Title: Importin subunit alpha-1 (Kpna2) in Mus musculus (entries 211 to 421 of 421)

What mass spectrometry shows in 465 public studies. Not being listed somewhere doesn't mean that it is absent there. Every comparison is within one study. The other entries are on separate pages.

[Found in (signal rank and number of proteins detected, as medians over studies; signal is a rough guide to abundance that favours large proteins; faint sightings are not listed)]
* brain; no. 4900 of 7800 (5 studies, 2500 to 6500)
* podocytes; no. 4800 of 7400 (1 study)
* thoracic aorta; no. 4900 of 7900 (1 study)
* primary neurons; no. 5300 of 9200 (1 study)
* glomeruli; no. 5600 of 9700 (1 study)
* skeletal muscle; no. 4900 of 7500 (2 studies, 4100 to 5800)
* large intestine; no. 5100 of 7300 (1 study)
* subcutaneous adipose tissue; no. 5700 of 8700 (1 study)
* visceral adipose tissue; no. 5700 of 8700 (1 study)
* hippocampus; no. 5500 of 8000 (2 studies, 5200 to 5900)
* kidney glomerulus; no. 6000 of 8800 (1 study)

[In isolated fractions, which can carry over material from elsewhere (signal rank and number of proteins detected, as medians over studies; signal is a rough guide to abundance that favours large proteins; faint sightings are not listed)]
* embryonic stem cells, nucleus; no. 120 of 4200 (3 studies, 97 to 140)
* C2C12 cells, nucleus; no. 150 of 5800 (1 study)
* stem cells, chromatin; no. 160 of 4300 (1 study)
* embryonic stem cells, nuclear extract; no. 140 of 3200 (2 studies, 83 to 200)
* embryonic fibroblasts, chromatin gradient fraction 4; no. 110 of 1900 (1 study)
* embryonic stem cells, cytosol; no. 170 of 3300 (1 study)
* embryonic stem cells, acid-extracted histones; no. 88 of 720 (2 studies, 64 to 110)
* hepatic stellate cells, membranes; no. 200 of 3900 (1 study)
* MC38 cells, culture medium; no. 150 of 1800 (1 study)
* pachytene/diplotene/diakinesis spermatocytes, chromatin; no. 180 of 2000 (1 study)
* embryonic fibroblasts, chromatin gradient fraction 3; no. 140 of 990 (1 study)
* early differentiated embryonic stem cells, chromatin; no. 300 of 4200 (1 study)
* embryonic stem cells, chromatin; no. 300 of 3400 (6 studies, 150 to 940)
* embryonic fibroblasts, chromatin gradient fraction 2; no. 240 of 1900 (1 study)
* epiblast stem cells, chromatin; no. 360 of 4000 (1 study)
* hepatic stellate cells, cytosol; no. 320 of 3100 (1 study)
* E0771 LM2 cells, plasma membrane; no. 350 of 3300 (1 study)
* pluripotent stem cells, chromatin; no. 460 of 5600 (1 study)
* C2C12 cells, cytoplasm; no. 520 of 6900 (1 study)
* small intestinal epithelial cells, membranes; no. 520 of 6400 (1 study)
* mesothelial cells, membranes; no. 530 of 6000 (1 study)
* Neuro-2a cells, insoluble fraction; no. 210 of 800 (1 study)
* embryonic stem cells, mitotic chromosomes; no. 440 of 3100 (1 study)
* embryonic stem cells, cell surface; no. 250 of 1000 (1 study)
* leptotene/zygotene spermatocytes, chromatin; no. 340 of 1700 (1 study)
* small intestinal epithelial cells, cytosol; no. 600 of 4900 (1 study)
* bone marrow, cytoplasm; no. 740 of 7300 (1 study)
* M1 myeloid leukemia cells, cell surface; no. 270 of 990 (1 study)
* mesothelial cells, cytosol; no. 640 of 4200 (1 study)
* retina photoreceptor segments, photoreceptor segments; no. 650 of 3000 (1 study)
* liver, nucleus; no. 640 of 2800 (1 study)
* embryonic fibroblasts, cytoplasm; no. 570 of 2000 (1 study)
* bone marrow, membranes; no. 1200 of 8500 (1 study)
* iKras PDAC cells, RNA-bound proteins (OOPS interface); no. 730 of 2600 (1 study)
* iKras PDAC cells, OOPS organic phase; no. 760 of 2800 (1 study)
* T-cell blasts, T-cell immunological synaptosomes; no. 840 of 3300 (1 study)
* pancreas, soluble fraction; no. 950 of 4000 (1 study)
* MH-S cells, extracellular vesicles; no. 1000 of 4300 (1 study)
* retina outer nuclear layer, outer nuclear layer; no. 870 of 3200 (1 study)
* embryonic fibroblasts, membranes; no. 980 of 3700 (1 study)
* GT1-7 cells, mitochondria; no. 960 of 3400 (1 study)
* gonadal white adipocytes, culture medium; no. 1400 of 6900 (1 study)
* brain endothelial cells, extracellular vesicles; no. 1400 of 4900 (1 study)

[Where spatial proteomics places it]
* nucleus; liver

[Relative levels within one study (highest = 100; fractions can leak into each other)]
* morula 100, 8-cell embryo 92, 4-cell embryo 88, late 2-cell embryo 86, down to blastocyst 46
* BV-2 cells 100, microglia 47, cultured microglia 22
* liver 100, kidney 46, brain 45
* bone marrow 100, spleen 88, large intestine 24, stomach 22, down to lung 17
* paw skin 100, sciatic nerve 43, dorsal root ganglion 41, dorsal spinal cord 17
* fractions of 4T1 cells: blebbisomes 100, small extracellular vesicles 37, large extracellular vesicles 32, motile vesicles 28, down to 2800 g pellet 9

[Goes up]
* LPS + IL-4 stimulation vs naive — primary B cells from mouse lymph nodes, activated in culture — 69-fold (n=3)
* activated vs naive — primary B cells from mouse lymph nodes — 12-fold (n=3)
* LPS and IL-4 (24 h) vs naive — CD19+ B cells sorted from lymph nodes of adult C57BL/6 mice — 12-fold (n=3)
* anti-CD40 (40 h) vs naive — B cells purified from lymph nodes of adult C57BL/6 mice — 5.7-fold (n=3)
* anti-CD40 + IL-4 (40 h) vs naive — B cells purified from lymph nodes of adult C57BL/6 mice — 20-fold (n=3)
* anti-IgM (40 h) vs naive — B cells purified from lymph nodes of adult C57BL/6 mice — 26-fold (n=3)
* anti-IgM + anti-CD40 (40 h) vs naive — B cells purified from lymph nodes of adult C57BL/6 mice — 38-fold (n=3); this study has 2 more such comparisons
* Compound 27 Elovl1 inhibitor (5 days) vs vehicle — cytoplasmic fraction of bone marrow cells from INR leukemic mice co-cultured with bone marrow endothelial cells — 1.7-fold (n=3)
* chronic inflammation vs control, in CD11b-low precursors — Ly6C-high CD11b-low monocytes (homeostatic osteoclast precursors) sorted from bone marrow of mice — 1.5-fold (n=4)
* T-cadherin siRNA vs control siRNA — C2C12 mouse myotubes — 1.5-fold (n=4)
* CD3/CD28 activation for 24 h vs non-stimulated, empty vector — primary CD4+ T cells from mice transduced with an empty vector — 1.6-fold (n=4)
* CD3/CD28 activation for 48 h vs non-stimulated, empty vector — primary CD4+ T cells from mice transduced with an empty vector — 1.6-fold (n=4)
* NAE1 knockout vs wild type — activated CD8+ T cells from mice — 1.6-fold (n=4)
* late G1 (high phospho-Rb) vs G0/early G1 (low phospho-Rb) — activated OT-1 CD8 T cells expanded in culture from mouse lymph nodes, fixed and sorted by cell cycle phase — 2-fold (n=3)
* G2 and M phase vs late G1 phase — activated OT-1 CD8 T cells expanded in culture from mouse lymph nodes, fixed and sorted by cell cycle phase — 1.9-fold (n=3)
* CD3/CD28 stimulation for 48 h vs not stimulated, Foxk1 knockout — CD8+ T cells from wild-type mice — 26-fold (n=4)
* Citrobacter rodentium infection (14 days) vs uninfected, in Dhps floxed mice — isolated colonic epithelial cells of mice — 2.4-fold (n=4)
* lysolecithin lesion at 7 dpi vs no injection — corpus callosum of mice — 1.6-fold (n=4)
* lysolecithin lesion at 14 dpi vs no injection — corpus callosum of mice — 1.6-fold (n=5)
* Hpb infection (day 14) vs naive, in mast cell ST2 cKO mice — duodenum of adult MCPT5Cre x ST2f/f mast cell ST2 conditional knockout mice — 1.5-fold (n=4)
* 24 h of epiblast-like cell induction vs untreated — mouse embryonic stem cells (E14TG2a) differentiated towards epiblast-like cells — 2.1-fold (n=4)
* 48 h of epiblast-like cell induction vs untreated — mouse embryonic stem cells (E14TG2a) differentiated towards epiblast-like cells — 2.2-fold (n=4)
* 72 h of epiblast-like cell induction vs untreated — mouse embryonic stem cells (E14TG2a) differentiated towards epiblast-like cells — 1.7-fold (n=4)
* epiblast-like stem cells (72 h) vs 2iL ground state — mouse E14Tg2a embryonic stem cells — 1.7-fold (n=3)
* 2iL to serum/LIF for 1 day vs 2iL — mouse E14Tg2a embryonic stem cells — 1.6-fold (n=3)
* 2iL to serum/LIF for 3 days vs 2iL — mouse E14Tg2a embryonic stem cells — 1.7-fold (n=3)
* epiblast-like cells (48 h differentiation) vs naive embryonic stem cells, both wild type — epiblast-like cells differentiated for 48 h from mouse J1 embryonic stem cells vs naive mouse J1 embryonic stem cells cultured in 2i/LIF — 2.1-fold (n=3)
* 48 h vs 0 h — mouse embryonic stem cell-derived gastruloids — 1.6-fold (n=3)
* Kras G12D induction (doxycycline 24 h) vs uninduced — RNA-crosslinked protein interface fraction (OOPS) of mouse iKras pancreatic ductal adenocarcinoma cells — 1.8-fold (n=6)
* Kras G12D induction (doxycycline 24 h) vs uninduced — organic phase (non-RNA-bound) protein fraction (OOPS) of mouse iKras pancreatic ductal adenocarcinoma cells — 2.7-fold (n=8)
* extracellular lipid IVa vs extracellular Kdo2-lipid A (1 ng/mL, 24 h) — immortalized bone-marrow-derived macrophages from mice — 1.9-fold (n=3)
* wild-type Citrobacter rodentium infection vs uninfected — intestinal epithelial cells isolated from the colon of mice — 1.8-fold (n=2)
* sepsis-associated acute kidney injury vs sepsis without kidney injury, both 24 h after LPS — kidney of adult male C57BL/6 mice — 1.6-fold (n=6)
* ischemia-reperfusion injury vs sham, both on control diet — kidney of male mice — 1.9-fold (n=3)
* ischemia-reperfusion injury vs sham, both on methionine-deprived diet — kidney of male mice — quantified only in IRI Met-deprived (n=3)
* anti-THSD7A IgG vs control IgG, in wild-type mice — isolated glomeruli of mice — 1.6-fold (n=7)
* MC38 liver metastases vs intact liver — decellularized and ECM-enriched liver of C57BL/6 mice — 46-fold (n=4)
* CCl4 vs olive oil control — liver of male C57BL/6 mice — 1.3-fold (n=3)
* hepatocyte-specific Atg7 knockout vs control — cytoplasmic fraction of livers from 3-month-old C57BL/6 mice — 2.8-fold
* partial hepatectomy vs control — liver of mice — 5.4-fold (n=7)
* HCC recurrence vs no recurrence — distant normal liver tissue of mice with hepatocellular carcinoma — 1.9-fold (n=7)
* low arginine vs normal arginine medium, both with GCN2iB — mouse MBEC4 brain microvascular endothelial cells — 1.6-fold (n=3)
* osmotic stress (sucrose 450 mosm/L, 24 h) vs control medium, both mock transfected — mouse embryonic fibroblast (MEF) cells — 2.6-fold (n=5)
* osmotic stress (sucrose 450 mosm/L, 24 h) vs control medium, both Bpgm knockdown — mouse embryonic fibroblast (MEF) cells — 3-fold (n=5)
* 24 h activation with anti-CD3/CD28 vs resting, young mice — naive CD4+ T cells purified from spleens of mice — quantified only in young activated (n=3)
* postnatal day 5 vs day 2 — oocytes isolated from mouse ovaries — 2-fold (n=6)
* postnatal day 15 vs day 10 — oocytes isolated from mouse ovaries — 1.7-fold (n=6)
* cerulein-induced acute pancreatitis vs sham — pancreas of mice — 1.7-fold (n=6)
* RANKL vs no RANKL, both with M-CSF and arginine — preosteoclasts derived from mouse bone marrow cells cultured with M-CSF — 2.9-fold (n=4)
* Psmb7 knockout vs ROSA control knockout, both stimulated with LPS — RAW264.7-Dox-Cas9 mouse macrophage cells with Cas9 induced by doxycycline — 1.8-fold (n=3)
* spared nerve injury vs sham surgery, 14 days after — sciatic nerve of 4-week-old female mice — 1.6-fold (n=5)
* spared nerve injury vs sham surgery, 14 days after — sciatic nerve of 4-week-old male mice — 1.7-fold (n=6)
* skin incision vs sham — skin of mice — 1.8-fold (n=3)
* activated (CD11a-positive) vs control (CD11a-negative) CD4+ T cells, in wild-type mice — flow-sorted splenic CD4+ T cells from Plasmodium chabaudi-infected mice at day 6 of infection — 11-fold (n=3)
* activated (CD11a-positive) vs control (CD11a-negative) CD4+ T cells, in P2rx7 knockout mice — flow-sorted splenic CD4+ T cells from Plasmodium chabaudi-infected mice at day 6 of infection — 17-fold (n=3)
* Stat3 S727 mutant vs wild type — in vitro differentiated Th17 T cells from mouse — 1.7-fold (n=4)
* high-fat diet in low responders vs control diet — visceral white adipose tissue of adult male C57BL/6 mice — 2.8-fold (n=6)

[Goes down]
* trametinib plus nintedanib (3 days) vs untreated — secreted proteins in concentrated culture supernatant of mouse 9091 pancreatic cancer cells — quantified only in 9091 control (n=3)
* trametinib plus nintedanib (7 days) vs untreated — secreted proteins in concentrated culture supernatant of mouse 9091 pancreatic cancer cells — quantified only in 9091 control (n=3)
* Myc knockout vs control — splenic follicular B cells from mice, sorted and activated in culture with anti-IgM and IL-4 for 24 h — 1.7-fold (n=3)
* rapamycin vs no rapamycin, both with anti-IgM + anti-CD40 + IL-4 — primary B cells from mouse lymph nodes, activated in culture — 3.1-fold (n=3)
* MYCi361 vs untreated, both activated — primary B cells from mouse lymph nodes — 2.5-fold (n=3)
* TLR9 ligand added vs none, in Rock1 knockout B cells stimulated with anti-IgM and anti-CD40 — splenic CD23+ B cells from mice, purified and stimulated in vitro — 1.4-fold (n=4)
* quizartinib (24 h) vs untreated — mouse Ba/F3 cells expressing FLT3-ITD with the insertion in the juxtamembrane domain — 23-fold (n=4)
* quizartinib (24 h) vs untreated — mouse Ba/F3 cells expressing FLT3-ITD with the insertion in the tyrosine kinase domain — 8.2-fold (n=4)
* midostaurin (100 nM, 24 h) vs untreated — subcellular fractions of mouse Ba/F3 cells expressing FLT3-ITD in the juxtamembrane domain — 4.3-fold (n=4)
* blastocyst vs full-grown oocyte — blastocysts from C57BL/6J female x PWK/PhJ male mice, cultured in vitro from 8-cell embryos vs full-grown oocytes of C57BL/6J female mice — 2.5-fold (n=2)
* mTOR inhibitor (2 days) vs normal E4.5 — single pre-implantation mouse embryos — 1.7-fold (n=5)
* mTOR inhibitor (5 days) vs normal E4.5 — single pre-implantation mouse embryos — 2.2-fold (n=4)
* Compound 27 Elovl1 inhibitor (7 days) vs vehicle — membrane fraction of bone marrow cells from INR leukemic mice co-cultured with bone marrow endothelial cells — 1.6-fold (n=3)
* LPS (10 ng/ml, 24 h) vs untreated — bone marrow-derived macrophages differentiated in vitro with M-CSF from C57BL/6J mice — 1.6-fold (n=4)
* 4 weeks vs 1 week of age — brain of C57BL/6J mice — 2.2-fold (n=9)
* Zbed6 knockout vs wild type — C2C12 mouse myoblast cells — 1.6-fold
* 24 h starvation vs untreated — cultured Kras-driven mouse cancer cells (PMXS vector control line) — 1.5-fold (n=3)
* AGN192403 vs vehicle — anti-CD3-activated CD8 T cells from spleens of OT-I/Cas9 mice, expanded in culture — 1.6-fold (n=3)
* C. rodentium-attached vs non-attached cells, wild-type infection at 6 dpi — EpCAM+ colonic epithelial cells sorted from distal colon of C57BL/6 mice — 1.4-fold (n=3)
* ZNG1 mutant vs wild type, both with Beng50 — cultured mouse cells with mutant ZNG1 vs cultured mouse cells with wild-type ZNG1 — 3.7-fold (n=4)
* Usp30 knockout vs wild type, IL-2 maintained — in vitro activated cytotoxic T lymphocytes from mouse, maintained in IL-2 — 1.5-fold (n=4)
* Usp30 knockout vs wild type, both restimulated with anti-CD3 for 4.5 h plus cycloheximide — in vitro activated cytotoxic T lymphocytes from mouse, maintained in IL-2 — 1.5-fold (n=4)
* cycloheximide vs none, during 4.5 h anti-CD3 restimulation, Usp30 knockout — in vitro activated cytotoxic T lymphocytes from mouse, maintained in IL-2 — 1.5-fold (n=4)
* 2i + LIF medium vs serum + LIF medium — chromatin purified by SPACE from 46C mouse embryonic stem cells — 2.9-fold (n=2)
* Ctu1 knockout vs control, both with 50 nM rapamycin — mouse EPP2 pancreatic cancer cells with doxycycline-induced Cas9 — 2-fold (n=5)
* Elp3 knockout vs control, both with 50 nM rapamycin — mouse EPP2 pancreatic cancer cells with doxycycline-induced Cas9 — 2.2-fold (n=5)
* 50 nM rapamycin (40 h) vs DMSO in Ctu1 knockout cells — mouse EPP2 pancreatic cancer cells with doxycycline-induced Cas9 — 2.2-fold (n=5)
* 50 nM rapamycin (40 h) vs DMSO in Elp3 knockout cells — mouse EPP2 pancreatic cancer cells with doxycycline-induced Cas9 — 2.2-fold (n=5)
* 96 h vs 0 h — mouse embryonic stem cell-derived gastruloids — 1.7-fold (n=3)
* 120 h vs 0 h — mouse embryonic stem cell-derived gastruloids — 1.9-fold (n=3)
* TGFB1 vs untreated, in wild-type hepatocytes — conditioned medium (secretome) of cultured wild-type mouse hepatocytes — quantified only in WT control (n=4)
* hypoxia (10% O2) 48 h vs normoxia — mouse HL-1 cardiomyocyte cells — 2.8-fold (n=3)
* day 4 neutrophils vs day 0 progenitors, control cells — neutrophils differentiated from mouse Hoxb8 cells for 4 days vs mouse Hoxb8 cell-derived progenitors, before differentiation — 100-fold (n=3)
* Pam3CSK4 (100 ng/mL, 6 h) vs untreated — immortalized bone-marrow-derived macrophages from mice — 1.6-fold (n=3)
* extracellular Kdo2-lipid A (1 ng/mL, 24 h) vs untreated — immortalized bone-marrow-derived macrophages from mice — 1.6-fold (n=3)
* differentiated enterocyte-like state (Wnt inhibition with IWP-2) vs crypt-like state (Wnt stimulation with CHIR99021) — mini-gut organoids grown from mouse Lgr5+ intestinal stem cells in Matrigel — 3.9-fold (n=3)
* differentiated (Wnt inhibition, IWP-2) vs crypt-like (Wnt stimulation, CHIR99021) — mini-gut organoids grown in Matrigel from mouse Lgr5+ intestinal stem cells — 3.9-fold (n=3)
* Mycobacterium tuberculosis infection (MOI 5, 24 h) vs uninfected — J774.2 mouse macrophage cells — 2.2-fold (n=3)
* 4 weeks vs 1 week of age — kidney of C57BL/6J mice — 1.7-fold (n=10)
* Slc33a1 knockout with empty vector vs Slc33a1 cDNA add-back — Slc33a1 knockout KPK mouse lung cancer cells — 1.5-fold (n=3)
* postnatal day 1 vs embryonic day 15.5, wild type — whole lenses of postnatal day 1 C57BL/6J mice vs whole lenses of embryonic day 15.5 C57BL/6J mice — 1.9-fold (n=3)
* NPLC0393 vs no NPLC0393, both with CCl4 — liver of male C57BL/6 mice — 1.4-fold (n=3)
* Neisseria OMVs (50 µg/mL, 24 h) vs PBS — mouse macrophages in culture — 2.2-fold (n=3)
* poly(I:C) (10 µg/ml, 24 h) vs untrained — macrophages differentiated in culture from mouse Hoxb8 progenitors with M-CSF — 8.1-fold (n=4)
* 4F mini-oocytes (day 21) vs in vivo fully grown oocytes — oocyte-like cells (mini-oocytes) induced in culture from mouse embryonic stem cells vs fully grown oocytes collected from ovaries of mice — 1.8-fold (n=3)
* 8F mini-oocytes (day 21) vs in vivo fully grown oocytes — oocyte-like cells (mini-oocytes) induced in culture from mouse embryonic stem cells vs fully grown oocytes collected from ovaries of mice — 2.3-fold (n=3)
* CpG vs mock — MutuDC dendritic cell line from mouse — 1.6-fold (n=3)
* E15.5 vs E14 — neocortex lysate of CD-1 mice — 3.3-fold (n=3)
* P0 vs E17 — neocortex lysate of CD-1 mice — 2.8-fold (n=3)
* E17 vs E15.5 — polysome fraction from neocortex of CD-1 mice — 4.1-fold (n=3)
* valinomycin vs vehicle — mouse NIH-3T3 fibroblasts — 2.4-fold (n=3)
* valinomycin with oleic acid vs valinomycin alone — mouse NIH-3T3 fibroblasts — quantified only in Valinomycin (n=3)
* cycloheximide vs control — mouse NIH/3T3 fibroblasts — 1.5-fold (n=4)
* day 3 vs day 1 after plating, wild-type Erk1 — NIH3T3 mouse fibroblast stable clones expressing human Erk1 — 2-fold (n=3)
* anoxia vs normoxia, both in stiff collagen matrix — NIH 3T3 mouse fibroblasts embedded in 3D collagen type I matrices — 1.8-fold (n=3)
* recombinant arginase 1 (arginine depletion) vs none, both with RANKL and M-CSF — preosteoclasts derived from mouse bone marrow cells cultured with M-CSF — 2.6-fold (n=4)
* ERK inhibitor (24 h) vs DMSO — primary myoblasts isolated from mouse gastrocnemius muscle and expanded in culture — 2.9-fold (n=3)
* DMXAA (4 h) vs DMSO — serum-free conditioned medium of mouse RAW264.7 macrophage cells — 2.2-fold (n=3)
* LPS vs untreated, in ROSA control knockout cells — RAW264.7-Dox-Cas9 mouse macrophage cells with Cas9 induced by doxycycline — 2.2-fold (n=3)
* LPS (24 h) vs untreated — mouse RAW 264.7 macrophage cells — 34-fold (n=3)
* AdipoR1 knockout vs wild type — neural retina of mice — 1.9-fold (n=6)
* rd10 retinal degeneration vs wild type, both dark-reared — retina of dark-reared C57BL/6J mice at about postnatal day 37 — 1.9-fold (n=4)
* round spermatids vs late diplotene spermatocytes — sorted male germ cells from mouse testis — 2-fold (n=3)
* zileuton vs vehicle gel, both with imiquimod — back skin of adult mice — 1.5-fold (n=6)
* cligosiban vs vehicle gel, both with imiquimod — back skin of adult mice — 1.7-fold (n=6)
* dietary restriction vs ad libitum feeding — small intestinal crypts of young mice — 1.7-fold (n=4)
* 4 weeks vs 1 week of age — spleen of C57BL/6J mice — 2.2-fold (n=10)
* 8 weeks vs 4 weeks of age — spleen of C57BL/6J mice — 3-fold (n=10)
* Stra8-Cre Rnu11 (U11 snRNA) knockout vs control — testes of postnatal day 14 mice — 1.8-fold (n=3)

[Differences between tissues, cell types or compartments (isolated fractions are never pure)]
* CD11b-high vs CD11b-low precursors, both from control mice — Mus musculus bone marrow monocytes — 1.9-fold lower (n=4)
* isolated brain endothelial cells vs full brain tissue — Mus musculus — 1.6-fold higher (n=4)
* FnBPA5-positive vs FnBPA5-negative regions — Salmonella-infected cecal mucosa of adult C57BL/6 mice, laser-capture microdissected, day 3 after infection — 3.4-fold lower (n=4)
* distal vs proximal colon epithelium — Mus musculus — 1.6-fold lower (n=4)
* dorsal spinal cord vs dorsal root ganglia — Mus musculus — 2.4-fold lower (n=6)
* RFP-positive vs reporter-negative cells — FACS-sorted cells from mouse embryonic stem cell-derived gastruloids — 1.7-fold lower (n=3)
* villi vs crypts, both pair-fed — Mus musculus — 3-fold lower (n=7)
* liver vs brain — Mus musculus — 2.2-fold higher (n=2)
* nucleus vs whole cell input — mouse neural stem cells — 1.7-fold higher (n=4)
* pDC vs cDC2 — Mus musculus — 3.4-fold lower (n=4)
* preCFU-E vs preMegE, both wild type — Mus musculus — 3.9-fold higher (n=3)
* outer nuclear layer vs photoreceptor segments, in control mice — Mus musculus — 1.6-fold lower (n=6)
* TIS vs parental cell lysate — Mus musculus T-cell blasts — 1.5-fold lower (n=3)
* exosomes vs parental cell lysate — Mus musculus T-cell blasts — 5.1-fold lower (n=3)
* TIS vs parental cell lysate — Mus musculus T-cell blasts — 2.2-fold lower (n=3)
* exosomes vs parental cell lysate — Mus musculus T-cell blasts — 3.2-fold lower (n=3)
* thymus vs spleen — Mus musculus — quantified only in thymus (n=3)

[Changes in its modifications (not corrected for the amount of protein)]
* S54 phosphorylation (UID5565): 1 Gy X-rays vs unirradiated, 4 h after irradiation — mouse IB10 embryonic stem cells — 1.9-fold lower (n=6)
* S62 phosphorylation (P52293): TNF vs untreated, both insulin-stimulated — mouse 3T3-L1 adipocytes differentiated in culture — 8.1-fold higher (n=4)
* S62 phosphorylation (P52293): TNF vs untreated, both unstimulated — mouse 3T3-L1 adipocytes differentiated in culture — 8.4-fold higher (n=4)
* S62 phosphorylation (P52293): JAK2 V617F vs wild-type JAK2, both untreated — mouse Ba/F3 pro-B cells expressing JAK2 — 1.6-fold higher (n=4)
* S62 phosphorylation (P52293): quizartinib (24 h) vs untreated — mouse Ba/F3 cells expressing FLT3-ITD with the insertion in the juxtamembrane domain — 2.5-fold lower (n=4)
* S62 phosphorylation (P52293): etoposide (0.5 µM, 4 h) vs untreated — mouse embryonic stem cells grown in SILAC medium — 4.9-fold lower (n=2)
* S62 phosphorylation (P52293): day 3 vs day 1 after plating, wild-type Erk1 — mouse NIH3T3 cell clones stably expressing human Erk1 — 4.5-fold lower (n=3)